Gallus gallus PIK3AP1 Phosphoinositide 3-kinase adapter protein 1

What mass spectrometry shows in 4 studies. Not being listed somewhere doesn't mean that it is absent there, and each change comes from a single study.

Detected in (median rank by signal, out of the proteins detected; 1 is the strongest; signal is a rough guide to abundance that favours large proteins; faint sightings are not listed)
  DT40 cells  #710 of 5100 (2 studies, 580 to 840)
  bursa of Fabricius (Gallus gallus with Reticuloendotheliosis virus)  #910 of 5600 (1 study)
  liver  #2100 of 5300 (1 study)